## Protein composition of albumin-depleted blood plasma from racehorses (Equus caballus) [1-466 of 933]

Jugular venous plasma was collected from Arabian and Thoroughbred racehorses kept under one standardised high-intensity training regimen. Samples were taken at rest, immediately after exercise and after 30–40 minutes of recovery during early training and mid-season conditioning, and at rest and after recovery during racing. Albumin was partly removed before digestion to reveal less abundant proteins, and the peptides were labelled with isobaric TMTpro tags and fractionated before analysis.

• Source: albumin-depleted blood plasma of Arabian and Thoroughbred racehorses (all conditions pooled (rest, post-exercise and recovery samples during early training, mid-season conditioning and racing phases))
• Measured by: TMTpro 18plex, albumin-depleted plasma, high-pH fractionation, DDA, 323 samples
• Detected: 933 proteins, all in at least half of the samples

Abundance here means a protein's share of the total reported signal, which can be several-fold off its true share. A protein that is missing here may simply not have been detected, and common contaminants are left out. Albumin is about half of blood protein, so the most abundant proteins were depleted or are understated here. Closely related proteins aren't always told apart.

| gene | protein | abundance (%) |
| --- | --- | --- |
| A2M | Alpha-2-macroglobulin | 8.2 |
| APOA1 | Apolipoprotein A-I | 5.8 |
| TF | Serotransferrin | 4.8 |
| FGA | Fibrinogen alpha chain | 3.7 |
| C3 | Complement C3 | 3.5 |
| LOC100050685 | Carboxylic ester hydrolase | 3.4 |
| APOB | Apolipoprotein B | 3.4 |
| FGB | Fibrinogen beta chain | 3.2 |
| H9GZT5 | Ig-like domain-containing protein | 2.7 |
| ALB | Albumin | 2.6 |
| FGG | Fibrinogen gamma chain | 2.3 |
| SERPINA1 | Serpin domain-containing protein | 2.2 |
| CP | Ceruloplasmin | 1.9 |
| FN1 | Fibronectin | 1.9 |
| SERPINC1 | Antithrombin-III | 1.8 |
| LOC100059239 | C4a anaphylatoxin | 1.6 |
| IGHM | Ig mu chain C region | 1.5 |
| A1BG | Alpha-1-B glycoprotein | 1.4 |
| LOC100067869 | Haptoglobin | 1.3 |
| GSN | Gelsolin | 1.2 |
| P38029 | Alpha-1-antiproteinase 2 | 1.1 |
| LOC100061763 | Pregnancy zone protein | 1.1 |
| ITIH4 | Inter-alpha-trypsin inhibitor heavy chain 4 | 1.1 |
| ITIH1 | Inter-alpha-trypsin inhibitor heavy chain H1 | 1 |
| ITIH2 | Inter-alpha-trypsin inhibitor heavy chain 2 | 0.99 |
| LOC100061656 | Alpha-2-macroglobulin | 0.97 |
| TTR | Transthyretin | 0.88 |
| CFB | Complement factor B | 0.87 |
| F5 | Coagulation factor V | 0.77 |
| C5 | Complement C5 | 0.67 |
| HRG | Histidine-rich glycoprotein | 0.63 |
| APOA4 | Apolipoprotein A-IV | 0.62 |
| SERPINF2 | Serpin family F member 2 | 0.62 |
| SERPIND1 | Serpin family D member 1 | 0.53 |
| HPX | Hemopexin | 0.52 |
| GC | Vitamin D-binding protein | 0.48 |
| A0A9L0SDG9 | Ig-like domain-containing protein | 0.48 |
| F2 | Prothrombin | 0.47 |
| CLU | Clusterin | 0.46 |
| AHSG | Alpha-2-HS-glycoprotein | 0.44 |
| APOA2 | Apolipoprotein A-II | 0.43 |
| SERPING1 | Serpin family G member 1 | 0.43 |
| AGT | Angiotensinogen | 0.42 |
| CFH | Complement factor H | 0.36 |
| PLG | Plasminogen | 0.35 |
| APOC3 | Apolipoprotein C-III | 0.35 |
| A0A3Q2LJM7 | Ig-like domain-containing protein | 0.35 |
| INHCA | Transferrin | 0.34 |
| FETUB | Fetuin B | 0.32 |
| CFI | Complement factor I | 0.31 |
| AZGP1 | Zinc-alpha-2-glycoprotein | 0.3 |
| A0A3Q2I744 | Ig-like domain-containing protein | 0.29 |
| KNG1 | Thiol proteinase inhibitor | 0.28 |
| ITIH3 | Inter-alpha-trypsin inhibitor heavy chain H3 | 0.28 |
| F13A1 | Coagulation factor XIII A chain | 0.27 |
| VWF | von Willebrand factor | 0.27 |
| SERPINA10 | Serpin family A member 10 | 0.27 |
| SERPINF1 | Serpin family F member 1 | 0.24 |
| APOE | Apolipoprotein E | 0.24 |
| AOC3 | Amine oxidase | 0.23 |
| C2 | Complement C2 | 0.22 |
| SERPINA3 | Serpin family A member 3 | 0.21 |
| ATRN | Attractin | 0.2 |
| AMBP | Protein AMBP | 0.2 |
| LCP1 | Lymphocyte cytosolic protein 1 | 0.2 |
| CACNA2D1 | Calcium voltage-gated channel auxiliary subunit alpha2delta 1 | 0.19 |
| VCL | Vinculin | 0.18 |
| PON1 | Paraoxonase | 0.18 |
| COL6A3 | Collagen alpha-3(VI) chain | 0.18 |
| ACTB | Actin, cytoplasmic 1 | 0.17 |
| RBP4 | Retinol-binding protein 4 | 0.17 |
| C4BPA | Complement component 4 binding protein alpha | 0.17 |
| C9 | Complement component C9 | 0.17 |
| AFM | Afamin | 0.16 |
| CPB2 | Carboxypeptidase B2 | 0.15 |
| A0A3Q2I2H1 | Ig-like domain-containing protein | 0.15 |
| F10 | Coagulation factor X | 0.15 |
| C8A | Complement C8 alpha chain | 0.15 |
| TNC | Tenascin | 0.14 |
| LRG1 | Leucine rich alpha-2-glycoprotein 1 | 0.14 |
| LUM | Lumican | 0.14 |
| VNN1 | Pantetheinase | 0.14 |
| C8B | Complement component C8 beta chain | 0.14 |
| C1R | Complement C1r subcomponent | 0.14 |
| BPIFA2 | BPI fold containing family A member 2 | 0.13 |
| C7 | Complement component C7 | 0.13 |
| PROS1 | Vitamin K-dependent protein S | 0.13 |
| TNXB | Tenascin XB | 0.13 |
| HSPA5 | Endoplasmic reticulum chaperone BIP | 0.13 |
| PKM | Pyruvate kinase | 0.13 |
| IL1RAP | Interleukin-1 receptor accessory protein | 0.13 |
| CPN1 | Carboxypeptidase N catalytic chain | 0.13 |
| TFRC | Transferrin receptor protein 1 | 0.12 |
| GPLD1 | Phosphatidylinositol-glycan-specific phospholipase D | 0.12 |
| ADIPOQ | Adiponectin, C1Q and collagen domain containing | 0.12 |
| CD5L | CD5 molecule like | 0.12 |
| BCHE | Carboxylic ester hydrolase | 0.12 |
| HSPG2 | Basement membrane-specific heparan sulfate proteoglycan core protein | 0.12 |
| PLA2G7 | 1-alkyl-2-acetylglycerophosphocholine esterase | 0.12 |
| CPN2 | Carboxypeptidase N subunit 2 | 0.12 |
| C1S | Complement C1s subcomponent | 0.11 |
| MINPP1 | Multiple inositol polyphosphate phosphatase 1 | 0.11 |
| VTN | Vitronectin | 0.11 |
| TGFBI | Transforming growth factor-beta-induced protein ig-h3 | 0.11 |
| A0A5F5PJ00 | Ig-like domain-containing protein | 0.1 |
| ERAP1 | Endoplasmic reticulum aminopeptidase 1 | 0.1 |
| SERPINA7 | Thyroxine-binding globulin | 0.1 |
| GPX3 | Glutathione peroxidase | 0.099 |
| APOH | Beta-2-glycoprotein 1 | 0.097 |
| SERPINA5 | Serpin family A member 5 | 0.09 |
| PCYOX1 | Prenylcysteine oxidase 1 | 0.09 |
| KLKB1 | Kallikrein B1 | 0.089 |
| A0A3Q2HCW6 | Fibrinogen C-terminal domain-containing protein | 0.089 |
| CRP | Pentraxin family member | 0.089 |
| JCHAIN | Joining chain of multimeric IgA and IgM | 0.088 |
| FLT4 | Vascular endothelial growth factor receptor 3 | 0.084 |
| LOC100059994 | Butyrophilin subfamily 1 member A1-like | 0.082 |
| SERPINA6 | Corticosteroid-binding globulin | 0.082 |
| ECM1 | Extracellular matrix protein 1 | 0.08 |
| GRAMD1B | GRAM domain containing 1B | 0.08 |
| C1QC | Complement C1q C chain | 0.077 |
| APOD | Apolipoprotein D | 0.077 |
| GOLM1 | Golgi membrane protein 1 | 0.076 |
| F13B | Coagulation factor XIII B chain | 0.075 |
| MMP19 | Matrix metalloproteinase-19 | 0.073 |
| F9 | Coagulation factor IX | 0.07 |
| IGHE | Immunoglobulin heavy constant epsilon | 0.07 |
| VCAM1 | Vascular cell adhesion protein 1 | 0.069 |
| A0A5F5PTR6 | Ig-like domain-containing protein | 0.069 |
| CNTN1 | Contactin-1 | 0.069 |
| CD109 | CD109 antigen | 0.068 |
| ACE | Angiotensin-converting enzyme | 0.068 |
| ENPP2 | Autotaxin | 0.068 |
| ALDOA | Fructose-bisphosphate aldolase | 0.065 |
| A0A3Q2GS38 | Fibrinogen C-terminal domain-containing protein | 0.064 |
| TRAF2 | TNF receptor associated factor 2 | 0.064 |
| LRP1 | Prolow-density lipoprotein receptor-related protein 1 | 0.064 |
| CA2 | Carbonic anhydrase | 0.063 |
| A0A3Q2I7K7 | Globin domain-containing protein | 0.063 |
| A0A9L0RVT4 | CN hydrolase domain-containing protein | 0.062 |
| DSG2 | Desmoglein 2 | 0.062 |
| IGFALS | Insulin-like growth factor-binding protein complex acid labile subunit | 0.062 |
| MAN1A1 | alpha-1,2-Mannosidase | 0.061 |
| C6 | Complement component C6 | 0.061 |
| C1QB | Adiponectin A | 0.06 |
| CLEC3B | C-type lectin domain family 3 member B | 0.06 |
| THBS4 | Thrombospondin-4 | 0.059 |
| GOT1 | Aspartate aminotransferase | 0.059 |
| MRC1 | Macrophage mannose receptor 1 | 0.059 |
| FGL1 | Fibrinogen-like protein 1 | 0.059 |
| SERPINB10 | Serpin B10 | 0.058 |
| PROC | Vitamin K-dependent protein C | 0.058 |
| LOC106783161 | Sushi domain-containing protein | 0.058 |
| F12 | Coagulation factor XII | 0.057 |
| F6VTD3 | SMB domain-containing protein | 0.056 |
| C1QA | Complement C1q subcomponent subunit A | 0.056 |
| CDH13 | Cadherin-13 | 0.055 |
| TXNRD1 | Thioredoxin reductase 1, cytoplasmic | 0.055 |
| PLTP | Phospholipid transfer protein | 0.055 |
| A0A9L0S187 | Ig-like domain-containing protein | 0.054 |
| DPYS | Dihydropyrimidinase | 0.054 |
| PDIA3 | Protein disulfide-isomerase | 0.054 |
| MSN | Moesin | 0.053 |
| FBLN1 | Fibulin-1 | 0.053 |
| SEMA4B | Semaphorin-4B | 0.052 |
| LDHB | L-lactate dehydrogenase | 0.052 |
| COL12A1 | Collagen alpha-1(XII) chain | 0.052 |
| CFD | Complement factor D | 0.051 |
| NELL2 | Protein kinase C-binding protein NELL2 | 0.051 |
| CILP2 | Cartilage intermediate layer protein 2 | 0.051 |
| MFAP4 | Microfibril-associated glycoprotein 4 | 0.051 |
| APOC4 | Apolipoprotein C-IV | 0.051 |
| P4HB | Protein disulfide-isomerase | 0.05 |
| LTA4H | Leukotriene A(4) hydrolase | 0.05 |
| SLC3A2 | Solute carrier family 3 member 2 | 0.05 |
| CDH17 | Cadherin-17 | 0.049 |
| PAM | Peptidylglycine alpha-amidating monooxygenase | 0.049 |
| CYCS | Cytochrome c | 0.048 |
| MAN2B1 | Alpha-mannosidase | 0.048 |
| CLCA1 | Calcium-activated chloride channel regulator 1 | 0.048 |
| A0A3Q2HY39 | Ig-like domain-containing protein | 0.047 |
| TLN1 | Talin 1 | 0.046 |
| HSP90AA1 | Heat shock protein HSP 90-alpha | 0.046 |
| HSP90B1 | Endoplasmin | 0.046 |
| CSF1R | Macrophage colony-stimulating factor 1 receptor | 0.046 |
| LOC100051562 | Lipocalin/cytosolic fatty-acid binding domain-containing protein | 0.045 |
| ANTXR2 | Anthrax toxin receptor | 0.045 |
| A0A3Q2GTT0 | Ig-like domain-containing protein | 0.045 |
| IGFBP3 | Insulin-like growth factor-binding protein 3 | 0.044 |
| NCAM1 | Neural cell adhesion molecule 1 | 0.044 |
| CAT | Catalase | 0.044 |
| NID1 | Nidogen-1 | 0.042 |
| MDH1 | Malate dehydrogenase | 0.042 |
| ITGB2 | Integrin beta | 0.041 |
| ALCAM | CD166 antigen | 0.041 |
| IDH1 | isocitrate dehydrogenase (NADP(+)) | 0.041 |
| LOC100049798 | Ig-like domain-containing protein | 0.04 |
| SERPINB1 | Leukocyte elastase inhibitor | 0.04 |
| BLVRB | Biliverdin reductase B | 0.04 |
| CDH6 | Cadherin-6 | 0.04 |
| HABP2 | Hyaluronan-binding protein 2 | 0.04 |
| B2M | Beta-2-microglobulin | 0.04 |
| CDH5 | Cadherin-5 | 0.039 |
| LCAT | Phosphatidylcholine-sterol acyltransferase | 0.039 |
| PKHD1L1 | Fibrocystin-L | 0.038 |
| LDHA | L-lactate dehydrogenase | 0.038 |
| CRISP3 | Cysteine-rich secretory protein 3 | 0.038 |
| A0A3Q2H306 | Ig-like domain-containing protein | 0.038 |
| A0A9L0SX36 | Uncharacterized protein | 0.037 |
| GSS | Glutathione synthetase | 0.037 |
| COL6A1 | Collagen alpha-1(VI) chain | 0.037 |
| CTSD | Cathepsin D | 0.036 |
| ITGB1 | Integrin beta | 0.036 |
| CA1 | Carbonic anhydrase 1 | 0.036 |
| PEPD | Xaa-Pro dipeptidase | 0.035 |
| CTSC | Dipeptidyl peptidase 1 | 0.035 |
| ADAMTS13 | ADAM metallopeptidase with thrombospondin type 1 motif 13 | 0.034 |
| IL6ST | Interleukin-6 receptor subunit beta | 0.034 |
| LGALS3BP | Galectin-3-binding protein | 0.034 |
| CD14 | Monocyte differentiation antigen CD14 | 0.034 |
| ACTC1 | Actin alpha cardiac muscle 1 | 0.033 |
| COMP | Cartilage oligomeric matrix protein | 0.033 |
| MYH9 | Myosin-9 | 0.033 |
| HSPA8 | Heat shock cognate 71 kDa protein | 0.033 |
| PRDX2 | Peroxiredoxin-2 | 0.032 |
| TMEM132C | Transmembrane protein 132C | 0.032 |
| MBL2 | Mannose-binding protein C | 0.032 |
| H6PD | GDH/6PGL endoplasmic bifunctional protein | 0.031 |
| SMPDL3B | Sphingomyelin phosphodiesterase acid like 3B | 0.031 |
| CHL1 | Neural cell adhesion molecule L1-like protein | 0.031 |
| PIGR | Polymeric immunoglobulin receptor | 0.031 |
| PTPRF | Receptor-type tyrosine-protein phosphatase F | 0.031 |
| WARS1 | Tryptophan--tRNA ligase, cytoplasmic | 0.029 |
| CKM | Creatine kinase M-type | 0.029 |
| PGAM2 | Phosphoglycerate mutase | 0.029 |
| CUTA | Protein CutA | 0.029 |
| CAPN1 | Calpain-1 catalytic subunit | 0.029 |
| C1RL | Complement C1r subcomponent-like protein | 0.028 |
| THBS1 | Thrombospondin-1 | 0.028 |
| MYOC | Myocilin | 0.028 |
| A0A3Q2GW90 | Ig-like domain-containing protein | 0.028 |
| LOC111767504 | Aminopeptidase | 0.027 |
| CALM1 | Calmodulin 1 | 0.027 |
| YWHAZ | Tyrosine 3-monooxygenase/tryptophan 5-monooxygenase activation protein zeta | 0.027 |
| GSR | Glutathione reductase | 0.027 |
| EFEMP1 | EGF-containing fibulin-like extracellular matrix protein 1 | 0.027 |
| NUCB1 | Nucleobindin-1 | 0.027 |
| CDH1 | Cadherin-1 | 0.026 |
| MASP1 | Complement C1s subcomponent | 0.026 |
| LOC100050764 | Carboxylic ester hydrolase | 0.026 |
| ME1 | Malic enzyme | 0.025 |
| GDA | Guanine deaminase | 0.025 |
| A0A3Q2HAH3 | Peptidoglycan recognition protein 2 | 0.025 |
| PLS3 | Plastin-3 | 0.025 |
| PROZ | Vitamin K-dependent protein Z | 0.025 |
| EGFR | Receptor protein-tyrosine kinase | 0.025 |
| BLMH | Bleomycin hydrolase | 0.025 |
| HGFAC | Hepatocyte growth factor activator | 0.024 |
| DPEP2 | Dipeptidase | 0.024 |
| SOD1 | Superoxide dismutase [Cu-Zn] | 0.024 |
| LOC100057612 | Cystathionine beta-synthase | 0.024 |
| LGALS3 | Galectin | 0.024 |
| A0A3Q2IKQ5 | Ig-like domain-containing protein | 0.023 |
| ALDOB | Fructose-bisphosphate aldolase | 0.023 |
| LY9 | Lymphocyte antigen 9 | 0.023 |
| CALR | Calreticulin | 0.023 |
| ENO1 | phosphopyruvate hydratase | 0.023 |
| PLXDC2 | Plexin domain containing 2 | 0.023 |
| MST1 | Hepatocyte growth factor-like protein | 0.022 |
| MASP2 | Complement C1s subcomponent | 0.022 |
| TPM4 | Tropomyosin alpha-4 chain | 0.022 |
| S100A4 | Protein S100 | 0.022 |
| LTF | Lactotransferrin | 0.022 |
| PON3 | Paraoxonase | 0.022 |
| HEG1 | Protein HEG homolog 1 | 0.022 |
| NRCAM | Neuronal cell adhesion molecule | 0.021 |
| COL1A1 | Collagen type I alpha 1 chain | 0.021 |
| F6Z4A7 | Ig-like domain-containing protein | 0.021 |
| HSPA1A | Heat shock 70kDa protein 1A | 0.021 |
| LOC100061707 | Ig-like domain-containing protein | 0.021 |
| CSPG4 | Chondroitin sulfate proteoglycan 4 | 0.021 |
| PGD | 6-phosphogluconate dehydrogenase, decarboxylating | 0.021 |
| STAB1 | Stabilin-1 | 0.021 |
| FLNA | Filamin A | 0.021 |
| SELENBP1 | Methanethiol oxidase | 0.02 |
| DNAH5 | Dynein axonemal heavy chain 5 | 0.02 |
| WDR1 | WD repeat-containing protein 1 | 0.02 |
| ITGA2 | Integrin alpha-2 | 0.02 |
| A0A3Q2H839 | Ig-like domain-containing protein | 0.019 |
| PEBP1 | Phosphatidylethanolamine-binding protein 1 | 0.019 |
| B4GALNT1 | Beta-1,4 N-acetylgalactosaminyltransferase | 0.019 |
| GDI1 | Rab GDP dissociation inhibitor | 0.018 |
| F11 | Coagulation factor XI | 0.018 |
| CFL1 | Cofilin 1 | 0.018 |
| IGF2R | Insulin like growth factor 2 receptor | 0.018 |
| COL1A2 | Collagen type I alpha 2 chain | 0.018 |
| NPEPPS | Aminopeptidase | 0.018 |
| BTD | Biotinidase | 0.018 |
| AHCY | adenosylhomocysteinase | 0.018 |
| PFN1 | Profilin | 0.018 |
| FAP | Fibroblast activation protein alpha | 0.018 |
| APOM | Apolipoprotein M | 0.018 |
| EXTL2 | Exostosin-like 2 | 0.018 |
| MMRN2 | Multimerin-2 | 0.018 |
| BASP1 | Brain abundant membrane attached signal protein 1 | 0.018 |
| A0A3Q2H9S9 | Ig-like domain-containing protein | 0.018 |
| F7DBG6 | Ig-like domain-containing protein | 0.018 |
| TXN | Thioredoxin | 0.018 |
| CD44 | CD44 antigen | 0.018 |
| PSMA7 | Proteasome subunit alpha type | 0.017 |
| A0A9L0TSM5 | Ig-like domain-containing protein | 0.017 |
| MERTK | Tyrosine-protein kinase Mer | 0.017 |
| ENPP3 | Ectonucleotide pyrophosphatase/phosphodiesterase family member 3 | 0.017 |
| UBB | Polyubiquitin-B | 0.017 |
| ITGAM | Integrin subunit alpha M | 0.017 |
| A0A9L0T4F7 | Serum amyloid A protein | 0.017 |
| LOC100063474 | Calcium-activated chloride channel regulator 1 | 0.017 |
| TCN1 | Transcobalamin 1 | 0.017 |
| MMP2 | 72 kDa type IV collagenase | 0.016 |
| OGN | Mimecan | 0.016 |
| LAMB1 | Laminin subunit beta-1 | 0.016 |
| ST3GAL6 | Type 2 lactosamine alpha-2,3-sialyltransferase | 0.016 |
| CELA1 | Chymotrypsin-like elastase family member 1 | 0.016 |
| MB | Myoglobin | 0.016 |
| NRP2 | Neuropilin | 0.016 |
| B4GAT1 | Beta-1,4-glucuronyltransferase 1 | 0.016 |
| CFP | Complement factor properdin | 0.016 |
| SELL | L-selectin | 0.015 |
| TALDO1 | Transaldolase | 0.015 |
| COL18A1 | Collagen alpha-1(XVIII) chain | 0.015 |
| ADAMDEC1 | ADAM like decysin 1 | 0.015 |
| LOC106782421 | Lipid-binding serum glycoprotein N-terminal domain-containing protein | 0.015 |
| MYOM2 | Myomesin 2 | 0.015 |
| MYH2 | Myosin-2 | 0.015 |
| ART3 | NAD(P)(+)--arginine ADP-ribosyltransferase | 0.015 |
| LAMC1 | Laminin subunit gamma-1 | 0.015 |
| F7 | Coagulation factor VII | 0.015 |
| LOC100059533 | Glutathione S-transferase | 0.015 |
| PGAM1 | Phosphoglycerate mutase | 0.015 |
| GSTO1 | Glutathione S-transferase omega | 0.015 |
| MET | Hepatocyte growth factor receptor | 0.015 |
| LAMA2 | Laminin subunit alpha-2 | 0.015 |
| ALDH1A1 | Aldehyde dehydrogenase 1A1 | 0.014 |
| F6Z2I7 | Glutathione S-transferase | 0.014 |
| GLIPR2 | Golgi-associated plant pathogenesis-related protein 1 | 0.014 |
| A0A3Q2HG43 | Ig-like domain-containing protein | 0.014 |
| MCAM | Cell surface glycoprotein MUC18 | 0.014 |
| A0A9L0R2T0 | Uteroglobin | 0.014 |
| TMSB4 | Thymosin beta-4 | 0.014 |
| PGM1 | Phosphoglucomutase-1 | 0.014 |
| PSMB1 | Proteasome subunit beta type-1 | 0.014 |
| TCN2 | Transcobalamin-2 | 0.014 |
| LOC111769984 | Latherin | 0.014 |
| IGFBP7 | Insulin-like growth factor-binding protein 7 | 0.013 |
| CNTN4 | Contactin 4 | 0.013 |
| POSTN | Periostin | 0.013 |
| PLBD2 | Phospholipase B-like | 0.013 |
| EZR | Ezrin | 0.013 |
| CD48 | CD48 molecule | 0.013 |
| PCOLCE | Procollagen C-endopeptidase enhancer | 0.013 |
| CTSV | Cathepsin V | 0.013 |
| CA3 | Carbonic anhydrase 3 | 0.013 |
| PRDX6 | Peroxiredoxin-6 | 0.013 |
| LCN2 | Lipocalin 2 | 0.013 |
| LAMP1 | Lysosome-associated membrane glycoprotein 1 | 0.013 |
| PSMA1 | Proteasome subunit alpha type | 0.013 |
| BSG | Basigin | 0.012 |
| LOC100057298 | Sushi domain-containing protein | 0.012 |
| ASL | Argininosuccinate lyase | 0.012 |
| ATIC | Bifunctional purine biosynthesis protein ATIC | 0.012 |
| SOD2 | Superoxide dismutase [Mn], mitochondrial | 0.012 |
| PPIA | Peptidyl-prolyl cis-trans isomerase | 0.012 |
| ICAM1 | Intercellular adhesion molecule 1 | 0.012 |
| COL3A1 | Collagen type III alpha 1 chain | 0.012 |
| FTL | Ferritin light chain | 0.012 |
| COLEC11 | Collectin-11 | 0.012 |
| LOC100056283 | Creatine kinase U-type, mitochondrial | 0.012 |
| PROCR | Protein C receptor | 0.012 |
| F8 | Coagulation factor VIII | 0.012 |
| A0A3Q2HXE2 | Ig-like domain-containing protein | 0.011 |
| PSMA3 | Proteasome subunit alpha type | 0.011 |
| PTPRG | Receptor-type tyrosine-protein phosphatase gamma | 0.011 |
| LOC111770574 | Lipocalin/cytosolic fatty-acid binding domain-containing protein | 0.011 |
| TAGLN2 | Transgelin | 0.011 |
| PDGFRB | Platelet-derived growth factor receptor beta | 0.011 |
| TTC38 | Tetratricopeptide repeat protein 38 | 0.011 |
| FABP2 | Fatty acid binding protein 2 | 0.011 |
| PSAP | Prosaposin | 0.011 |
| PGK1 | Phosphoglycerate kinase 1 | 0.011 |
| SERPINA11 | Serpin family A member 11 | 0.011 |
| FAM20C | FAM20C golgi associated secretory pathway kinase | 0.011 |
| ALDOC | Fructose-bisphosphate aldolase | 0.011 |
| S100A2 | S100 calcium binding protein A2 | 0.011 |
| A0A3Q2L9S0 | Ig-like domain-containing protein | 0.011 |
| A0A5F5PR67 | Ig-like domain-containing protein | 0.011 |
| ATF6 | Activating transcription factor 6 | 0.011 |
| ENPP5 | Ectonucleotide pyrophosphatase/phosphodiesterase family member 5 | 0.01 |
| LOC100055297 | trypsin | 0.01 |
| NID2 | Nidogen 2 | 0.01 |
| PTPRB | protein-tyrosine-phosphatase | 0.01 |
| OAF | Out at first protein homolog | 0.01 |
| ARHGDIA | Rho GDP-dissociation inhibitor 1 | 0.0099 |
| A0A5F5PY84 | Ig-like domain-containing protein | 0.0099 |
| DPP3 | Dipeptidyl peptidase 3 | 0.0099 |
| MYL6 | Myosin light chain 6 | 0.0098 |
| GP1BA | Glycoprotein Ib platelet subunit alpha | 0.0098 |
| TPI1 | Triosephosphate isomerase | 0.0097 |
| GAPDH | Glyceraldehyde-3-phosphate dehydrogenase | 0.0096 |
| HPRT1 | Hypoxanthine phosphoribosyltransferase | 0.0096 |
| P00327 | Alcohol dehydrogenase E chain | 0.0096 |
| PRDX1 | thioredoxin-dependent peroxiredoxin | 0.0096 |
| MRC2 | C-type mannose receptor 2 | 0.0095 |
| ICOSLG | ICOS ligand | 0.0094 |
| IGFBP5 | Insulin-like growth factor-binding protein 5 | 0.0093 |
| OMD | Osteomodulin | 0.0093 |
| GM2A | GM2 activator protein | 0.0093 |
| PTPRZ1 | Receptor-type tyrosine-protein phosphatase zeta | 0.0093 |
| OLFML3 | Olfactomedin like 3 | 0.0093 |
| PLOD1 | Procollagen-lysine,2-oxoglutarate 5-dioxygenase 1 | 0.0093 |
| ABI3BP | ABI family member 3 binding protein | 0.0092 |
| IHH | Hedgehog protein | 0.0092 |
| SNCA | Alpha-synuclein | 0.0091 |
| CADM1 | Cell adhesion molecule 1 | 0.0091 |
| LOC100056462 | glutathione transferase | 0.0091 |
| IDE | Insulin-degrading enzyme | 0.0091 |
| CHIT1 | Chitotriosidase-1 | 0.009 |
| HLA-DRA | Major histocompatibility complex, class II, DR alpha | 0.009 |
| ITGAX | Integrin subunit alpha X | 0.0087 |
| FLNC | Filamin C | 0.0087 |
| B4GALT1 | Beta-1,4-galactosyltransferase | 0.0087 |
| GBA1 | Glucosylceramidase | 0.0087 |
| VASN | Vasorin | 0.0087 |
| LAMP2 | Lysosome-associated membrane glycoprotein 2 | 0.0086 |
| OLFM1 | Olfactomedin 1 | 0.0086 |
| SERPINB7 | Serpin B7 | 0.0086 |
| LOC100059285 | Tubulin alpha chain | 0.0086 |
| ICAM2 | Intercellular adhesion molecule 2 | 0.0085 |
| MYH1 | Myosin-1 | 0.0084 |
| TIE1 | receptor protein-tyrosine kinase | 0.0084 |
| ACY1 | N-acyl-aliphatic-L-amino acid amidohydrolase | 0.0083 |
| FBLN2 | Fibulin-2 | 0.0082 |
| A0A3Q2HW36 | Ig-like domain-containing protein | 0.0081 |
| QSOX2 | Sulfhydryl oxidase | 0.0081 |
| PSMA4 | Proteasome subunit alpha type | 0.008 |
| PSMA6 | Proteasome subunit alpha type-6 | 0.008 |
| PSMA5 | Proteasome subunit alpha type | 0.008 |
| F6QBU2 | Ig-like domain-containing protein | 0.0079 |
| ANTXR1 | Anthrax toxin receptor 1 | 0.0079 |
| TGM3 | protein-glutamine gamma-glutamyltransferase | 0.0079 |
| Q95182 | Major allergen Equ c 1 | 0.0078 |
| PTPRM | protein-tyrosine-phosphatase | 0.0078 |
| BCAM | Basal cell adhesion molecule | 0.0078 |
| PDGFRA | Platelet-derived growth factor receptor alpha | 0.0078 |
| ART4 | NAD(P)(+)--arginine ADP-ribosyltransferase | 0.0077 |
| PSMB3 | Proteasome subunit beta | 0.0077 |
| A0A9L0TNE5 | Major allergen I polypeptide chain 1-like | 0.0076 |
| SEMA7A | Semaphorin-7A | 0.0076 |
| DLD | Dihydrolipoyl dehydrogenase | 0.0075 |
| A0A3Q2IA20 | Ig-like domain-containing protein | 0.0075 |
| CAPNS1 | Calpain small subunit 1 | 0.0075 |
| ROBO4 | Roundabout homolog 4 | 0.0074 |
| COL5A1 | Collagen type V alpha 1 chain | 0.0074 |
| KCTD12 | Potassium channel tetramerization domain containing 12 | 0.0073 |
| ANGPTL3 | Angiopoietin-related protein 3 | 0.0073 |
| SPINK5 | Serine peptidase inhibitor Kazal type 5 | 0.0073 |
| LOC100061663 | Protein S100-A9 | 0.0072 |

The values are each protein's share of the total signal, not absolute amounts. The most abundant proteins are typical secreted liver-derived plasma proteins: alpha-2-macroglobulin, apolipoproteins A-I and B, transferrin, the three fibrinogen chains, complement C3 and several serpin protease inhibitors, alongside immunoglobulins. Albumin still ranks high because depletion is incomplete. Hemoglobin alpha and beta chains are also present at around 0.5–1%, which points to some red blood cell or hemolysis contribution that can rise after hard exercise. The roughly 300 samples are repeated samplings of the same 49 horses, so they are not independent animals.